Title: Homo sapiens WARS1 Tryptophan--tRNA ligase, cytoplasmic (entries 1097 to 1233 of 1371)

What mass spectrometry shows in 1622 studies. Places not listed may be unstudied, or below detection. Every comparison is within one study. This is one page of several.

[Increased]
ancestral SARS-CoV-2 (3 days) vs UV-inactivated ancestral virus [human Calu-3 lung adenocarcinoma cells]: 1.7× (n=3)
ancestral SARS-CoV-2 (3 days) vs not infected [human Calu-3 lung adenocarcinoma cells]: 1.7× (n=3)
alpha variant SARS-CoV-2 (3 days) vs not infected [human Calu-3 lung adenocarcinoma cells]: 1.8× (n=3)
ancestral SARS-CoV-2 (7 days) vs UV-inactivated ancestral virus [human Calu-3 lung adenocarcinoma cells]: 1.7× (n=3); this study has 2 more such comparisons
interferon gamma vs untreated [cultured human cardiac endothelial cells]: 8.4× (n=3)
100 U interferon-beta vs vehicle at time point 7 [primary human CD4 T cells]: 1.6× (n=4)
1000 U interferon-beta vs vehicle at time point 7 [primary human CD4 T cells]: 1.6× (n=4)
24 h after BCR stimulation vs before stimulation [primary chronic lymphocytic leukemia B cells from peripheral blood of patients, cultured ex vivo]: 2.2× (n=6)
48 h after BCR stimulation vs before stimulation [primary chronic lymphocytic leukemia B cells from peripheral blood of patients, cultured ex vivo]: 3.9× (n=6)
96 h after BCR stimulation vs before stimulation [primary chronic lymphocytic leukemia B cells from peripheral blood of patients, cultured ex vivo]: 4.7× (n=6)
inflamed Crohn's disease vs non-IBD control [colon mucosa from surgical resections of humans]: 1.9× (n=8)
interferon gamma (600 ng/ml, 48 h) vs DMSO vehicle control [colorectal cancer patient-derived organoid cells expanded in culture]: 29× (n=3)
1% O2 vs 20% O2 for 7 days [primary human coronary artery endothelial cells cultured for 7 days]: 2.3× (n=5)
toxic epidermal necrolysis vs healthy skin [pan-cytokeratin-positive keratinocytes laser-microdissected from FFPE skin biopsies of people]: 20× (n=5)
Barrett's esophagus vs normal esophagus [esophageal biopsies from humans]: 2.5× (n=5)
Sendai virus infection vs uninfected [subcellular fractions of human fibroblast cells]: 1.4× (n=3)
Sendai virus (8 h) vs uninfected [human fibroblast cells]: 1.7× (n=2)
HSV-1 infection 36 h vs 0 h [human gingival fibroblasts cultured in vitro]: 5.6× (n=3)
HSV-1 infection 48 h vs 0 h [human gingival fibroblasts cultured in vitro]: 5.9× (n=3)
HSV-1 infection 72 h vs 0 h [human gingival fibroblasts cultured in vitro]: 6.3× (n=3)
interferon alpha-2b (100 units/mL, 24 h) vs untreated [patient-derived primary glioblastoma cell culture]: 21× (n=2)
IL-1β vs vehicle control [human HaCaT keratinocyte cell pellets]: 1.5× (n=5)
USP18 knockout vs wild type, both treated with IFN [human HAP1 cells]: 10× (n=3)
IFNα2a vs untreated, in USP18 knockout [human HAP1 cells]: 16× (n=3)
IFNγ vs untreated [human HAP1 wild-type cells]: 5.5× (n=3)
IFNγ vs untreated, in TAP2 knockout cells [human HAP1 TAP2 knockout cells]: 5.8× (n=3)
auxin-induced UPF1 depletion (24 h) vs DMSO [human HCT116 cells with auxin-inducible degron-tagged UPF1]: 1.6× (n=4)
E326K GCase overexpression vs empty vector [human Flp-In T-REx HEK293 cells inducibly expressing V5-FLAG-tagged GCase or empty vector]: 1.6× (n=2)
MVO26630 (AEP inhibitor, 24 h) vs untreated [human HEK293 cells]: 1.6× (n=3)
doxycycline-induced SPG7 E409Q vs uninduced (DMSO) [human HEK cells with inducible His-tagged SPG7]: 1.7× (n=5)
TSPAN2 overexpression vs CD63 overexpression [extracellular vesicles from human HEK-293T cells]: 1.6× (n=3)
cysteine-free medium vs complete medium (24 h) [human HEK293T cells]: 1.6× (n=4)
MG132 vs DMSO in cysteine-free medium [human HEK293T cells]: 1.7× (n=4)
14 days on 2D polystyrene vs day 0 [CD34-positive hematopoietic stem cells from mobilized peripheral blood of healthy donors, expanded in vitro]: 2.1× (n=4)
14 days on 3D PDMS scaffolds vs day 0 [CD34-positive hematopoietic stem cells from mobilized peripheral blood of healthy donors, expanded in vitro]: 1.7× (n=4)
day 11 vs day 7 of culture [human hematopoietic stem cells cultured ex vivo]: 1.9× (n=4)
HNF4A DNA-binding domain deletion vs wild type, at day 9 [hepatic progenitor cells (day 9 of differentiation) derived from human embryonic stem cells]: 1.5× (n=4)
HNF4A DNA-binding domain deletion vs wild type, at day 16 [immature hepatocytes (day 16 of differentiation) derived from human embryonic stem cells]: 2.8× (n=4)
simvastatin (25 µM, 48 h) vs vehicle control [human HepG2 cells]: 2× (n=3, technical repeats)
HCMV infection (48 h) vs mock, in wild-type cells [human HFF-1 foreskin fibroblasts]: 2.4× (n=4)
HCMV infection (48 h) vs mock, in ZAP knockout cells [human HFF-1 foreskin fibroblasts]: 4.5× (n=4)
HCMV infection (72 h) vs mock, in ZAP knockout cells [human HFF-1 foreskin fibroblasts]: 2.2× (n=4)
heat-inactivated MVA (18 h) vs mock-infected [human HFFF-TERT telomerase-immortalised foreskin fibroblasts]: 4.1× (n=2)
ATRA (10 µM, 72 h) vs no ATRA, wild type [human HL-60 cells]: 2× (n=2)
25 µM mitragynine (24 h) vs DMSO vehicle [human HT-29 colorectal adenocarcinoma cells]: 1.8× (n=5)
Zika virus infection vs mock, in empty-vector control cells [human Huh7.5 hepatoma cells transduced with lentivirus]: 2.4× (n=4)
dengue virus 2 infection vs mock, in empty-vector control cells [human Huh7.5 hepatoma cells transduced with lentivirus]: 3× (n=5)
interferon gamma vs untreated [cultured human umbilical vein endothelial cells]: 10× (n=3)
ulcer edge vs paired non-involved tissue [ileal biopsies from patients with Crohn's disease]: 1.8× (n=8)
day 7 vs day 0 of differentiation [human imBMEP-A immortalized bone marrow erythroid progenitor cells]: 2.7× (n=8)
serum starvation (0.01% FBS, 1 day) vs complete medium [proliferative early-passage human IMR90 lung fibroblasts]: 3.8× (n=3)
9 days of differentiation vs undifferentiated iPSCs [human iPSC-derived NGN2-induced glial-free excitatory neurons (igNeurons) differentiated from iPSCs]: 1.6× (n=3)
day 7 of neuronal induction vs undifferentiated iPSCs [human iPSC-derived cells carrying doxycycline-inducible NGN2, cultured feeder-free]: 1.8× (n=3)
Crohn's disease vs healthy control [intestinal biopsies (ileum or colon) from newly diagnosed, treatment-naive patients and healthy controls]: 3.1× (n=67)
TNFα and IL-1β stimulation (14 days) vs unstimulated [small extracellular vesicles from the supernatant of human iPSC-derived astrocytes]: 2.5× (n=5)
IFNγ plus LPS (48 h) vs untreated [macrophages differentiated from human induced pluripotent stem cells]: 13× (n=3)
IFNγ plus LPS vs IL-4 (48 h) [macrophages differentiated from human induced pluripotent stem cells]: 12× (n=3)
LPS (24 h) vs unstimulated [human iPSC-derived macrophages (KOLF2 line) differentiated in culture]: 2.2× (n=3)
day 14 of neuronal differentiation vs undifferentiated iPSCs [human KOLF2.1J iPSCs differentiated into neurons in culture]: 1.7× (n=5)
day 28 of neuronal differentiation vs undifferentiated iPSCs [human KOLF2.1J iPSCs differentiated into neurons in culture]: 2.3× (n=5)
day 4 of differentiation vs day 0 iPSCs [human Ff-I01 iPSCs differentiated into hepatocyte-like cells in 2D culture]: 3.1× (n=2)
CTL019 CAR-T cells (3 days) vs no CAR-T cells, non-targeting control [human JeKo-1 mantle cell lymphoma cells with CRISPR activation]: 6.9× (n=3)
chronic BRAF-inhibitor resistant vs parental, both DMSO-treated [human K029A melanoma cells]: 1.9× (n=3)
ATP6V1E1 knockdown vs non-targeting control [lysosomes isolated by Lyso-IP from human K562 CRISPRi cells (total lysosomal extract)]: 1.7× (n=3)
LIN28A shRNA knockdown vs scrambled shRNA [human imatinib-resistant ImR K562 cells transduced with shRNA]: 1.5× (n=3)
triciribine (24 h) vs DMSO (24 h) [human KASUMI-2 acute lymphoblastic leukemia cells]: 1.4× (n=4)
interferon gamma vs untreated [cultured human kidney endothelial cells]: 14× (n=3)
day 34 vs day 22 of differentiation [kidney organoids differentiated from human induced pluripotent stem cells]: 1.6× (n=3)
differentiation day 4 (96 h) vs proliferating myoblasts (day -1) [immortalized human KM155C25 skeletal muscle satellite cells]: 1.6× (n=3)
lymphocyte-rich hepatocellular carcinoma vs adjacent normal tissue [formalin-fixed paraffin-embedded liver tissue from patients with hepatocellular carcinoma]: 2.8× (n=13)
severe alcohol-related hepatitis vs healthy liver [RIPA-soluble protein fraction of human liver tissue]: 1.7× (n=11)
autoimmune hepatitis vs metabolic dysfunction-associated steatotic liver disease [liver tissue of adults]: 1.7× (n=15)
interferon gamma vs untreated [cultured human liver endothelial cells]: 6.3× (n=3)
interferon gamma vs untreated [cultured human lung endothelial cells]: 12× (n=3)
classical Hodgkin lymphoma cells vs small lymphocytic lymphoma cells [laser-microdissected cells from FFPE lymph node tissue of a patient with composite lymphoma]: 2.5× (n=4, technical repeats)
M1 macrophages vs monocytes [monocyte-derived myeloid cells from healthy human blood donors vs monocytes from healthy human blood donors]: 10× (n=3)
M2 macrophages vs monocytes [monocyte-derived myeloid cells from healthy human blood donors vs monocytes from healthy human blood donors]: 1.6× (n=3)
TGF-β1 (10 days) vs untreated [human MCF10A cells]: 1.4× (n=2)
IFNγ (250 U/ml, 48 h) vs untreated [human MD55A3 melanoma cells]: 9.7× (n=2)
palbociclib (7 days) vs DMSO, in serum-containing medium [human MDA-MB-231 breast cancer cells]: 1.7× (n=2)
palbociclib (7 days) vs DMSO, serum-free medium for the last 24 h [human MDA-MB-231 breast cancer cells]: 1.6× (n=3)
palbociclib (7 days) vs DMSO [serum-free culture medium of human MDA-MB-231 breast cancer cells]: 1.8× (n=3)
TR-57 (150 nM, 48 h) vs DMSO vehicle [human MDA-MB-231 triple-negative breast cancer cells]: 2.8× (n=11)
CPYPP (10 µM, 24 h) vs untreated [human MDA-MB-435 cells]: 2.1× (n=2)
doxycycline-induced EWSR1-FLI1 knockdown vs untreated [human MHH-ES-1 Ewing sarcoma cells with doxycycline-inducible EWSR1-FLI1 shRNA]: 2.6× (n=3)
M1 polarization (LPS + IFN-gamma) vs M2 polarization (IL-4 + IL-13) [in vitro polarized macrophages derived from blood monocytes of healthy donors]: 5.2× (n=3)
doxycycline-induced CDS2 knockout vs DMSO vehicle [human MP41 uveal melanoma cells expressing Cas9 with a doxycycline-inducible CDS2 sgRNA]: 1.6× (n=3)
CAF-induced MDSC vs immature dendritic cells [monocyte-derived myeloid cells from healthy human blood donors]: 2.9× (n=3)
ALKAL2 (24 h) vs untreated [human NB1 neuroblastoma cells]: 1.3× (n=2)
IFN-γ (24 h) vs no IFN-γ, both with negative control siRNA [human NCI-H1944 lung adenocarcinoma cells]: 2.6× (n=3)
IFN-γ (48 h) vs no IFN-γ, both with negative control siRNA [human NCI-H1944 lung adenocarcinoma cells]: 3.8× (n=3)
IFN-γ (24 h) vs no IFN-γ, both with PTP4A1 siRNA [human NCI-H1944 lung adenocarcinoma cells]: 2.5× (n=3)
IFN-γ (48 h) vs no IFN-γ, both with PTP4A1 siRNA [human NCI-H1944 lung adenocarcinoma cells]: 3.7× (n=3)
doxycycline-induced CDS2 knockout vs DMSO vehicle [human OMM2.5 uveal melanoma cells expressing Cas9 with a doxycycline-inducible CDS2 sgRNA]: 2.3× (n=3)
BCL2 inhibitor (72 h) vs DMSO [human high-grade serous ovarian cancer cells]: 1.8× (n=3)
sotorasib (3 days) vs DMSO [human pancreatic ductal adenocarcinoma cells]: 1.6× (n=3)
sotorasib (5 days) vs DMSO [human pancreatic ductal adenocarcinoma cells]: 2× (n=3)
PC3 prostate cancer cells vs benign RWPE-1 cells, both in MEM [human PC3 prostate cancer cells vs human RWPE-1 benign prostate epithelial cells]: 1.7× (n=3)
compound T (48 h) vs DMSO [human PC3 cells]: 1.7× (n=3)
β-boswellic acid (50 µM, 48 h) vs untreated [human PC-3 prostate cancer cells]: 2.2× (n=3)
signet ring carcinoma cells vs non-cancerous epithelial cells [laser-microdissected cells from formalin-fixed prostate tissue of a patient with signet ring cell carcinoma]: 2.2× (n=3)
doxycycline-induced EWSR1-FLI1 knockdown vs untreated [human RD-ES Ewing sarcoma cells with doxycycline-inducible EWSR1-FLI1 shRNA]: 1.8× (n=3)
day 18 vs day 0 of neuronal induction, 2D culture [human ReNcell neural stem cells differentiated into neurons]: 1.3× (n=2)
palbociclib 6 days vs 2 days [human RPE1 cells arrested in G1 with palbociclib]: 1.5× (n=3)
palbociclib alone (enlarged) vs palbociclib plus Torin1 for 6 days [human RPE1 cells arrested in G1 with palbociclib]: 1.5× (n=3)
10 µM TBBPA vs DMSO (8 days) [in vitro differentiated human SGBS adipocytes]: 3.2× (n=4)
10 µM TCBPA vs DMSO (8 days) [in vitro differentiated human SGBS adipocytes]: 2.8× (n=4)
differentiation for 10 days vs undifferentiated, wild type [human SH-SY5Y neuroblastoma cells]: 6× (n=3)
CDS2 knockout vs control sgRNA [human SK-MEL-2 melanoma cells]: 1.7× (n=4)
IFNγ priming vs no priming, both infected with EPEC-0 for 2 h [human SNU-C5 colorectal cancer cells]: 6.4× (n=2)
IFNγ priming vs no priming, both infected with EPEC-1 for 2 h [human SNU-C5 colorectal cancer cells]: 5.7× (n=2)
chronic vs acute stimulation at day 6 [in vitro stimulated primary human T cells]: 1.7× (n=3)
chronic vs acute stimulation at day 8 [in vitro stimulated primary human T cells]: 2× (n=3)
Semliki Forest virus infection vs mock [human THP-1 cells]: 1.6× (n=4)
interferon alpha (10 ng/mL, 16 h) vs untreated [human THP-1 monocytic cells]: 1.4× (n=3)
TNF plus cycloheximide (24 h) vs before treatment [culture supernatant of human THP-1 cells]: 1.6× (n=4)
40 nM bis-HTE-dd-cGAMP for 18 h vs untreated [human THP-1 monocytic cells]: 4× (n=4)
heat-inactivated MVA (12 h) vs mock-infected (12 h) [PMA-differentiated human THP-1 macrophages]: 1.6× (n=2)
M1 polarisation (IFN-γ and LPS) vs unpolarised M0 [serum-free conditioned medium from PMA-differentiated human THP-1 macrophages]: 24× (n=3)
LPS + IFNγ (48 h) vs PBS control [PMA-differentiated human THP-1 macrophages]: 22× (n=4)
M1-like polarization (IFN-gamma + LPS) vs M0 macrophages [PMA-differentiated human THP-1 macrophages]: 5.9× (n=3)
squamous cell carcinoma vs basal cell carcinoma [tumour interstitial fluid from human skin tumour biopsies]: 2.8× (n=7)
temozolomide for 3 days vs untreated [human U251 glioblastoma cells under continuous temozolomide treatment]: 1.8× (n=5)
temozolomide for 6 days vs untreated [human U251 glioblastoma cells under continuous temozolomide treatment]: 2× (n=5)
temozolomide for 10 days vs untreated [human U251 glioblastoma cells under continuous temozolomide treatment]: 1.6× (n=5)
U266 EVs vs MM.1s EVs [extracellular vesicles from human U266 multiple myeloma cells vs extracellular vesicles from human MM.1s multiple myeloma cells]: 37× (n=3)
IFN-γ (24 h) vs untreated control at 24 h [human U-2 OS osteosarcoma cells]: 13× (n=3)
DON plus prostratin vs untreated [human U937 promonocytic cells]: 1.3× (n=3)
reconditioning with whole blood vs decellularized [tissue-engineered human veins]: 1.4× (n=15)
etoposide-resistant WERI-ETOR vs parental WERI-RB1 [human WERI-RB1 retinoblastoma cells]: 2.3× (n=5)

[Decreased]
NS1 G184R vs NS1 G184 virus (S103/I106 background) [human A549 cells]: 1.6× (n=6)
3D culture vs 2D adherent culture, control shGFP cells [human A673 Ewing sarcoma cells]: 1.3× (n=3)
term vs second trimester gestation [extracellular vesicles isolated from human amniotic fluid]: 2.4× (n=6)
osteogenic induction for 14 days vs growth medium (day 0), mock control cells [human ASC/TERT1 adipose-derived mesenchymal stem cells carrying an empty vector]: 1.6× (n=3)
osteogenic induction for 14 days vs growth medium (day 0), control shRNA cells [human ASC/TERT1 adipose-derived mesenchymal stem cells carrying a control shRNA vector]: 1.5× (n=3)
ARDS vs healthy control [sorted CD14++CD16- classical blood monocytes of adults]: 3× (n=4)
1 month after liposomal amphotericin B treatment vs active disease before treatment [plasma-derived extracellular vesicles from patients with visceral leishmaniasis]: 6.9× (n=3, technical repeats)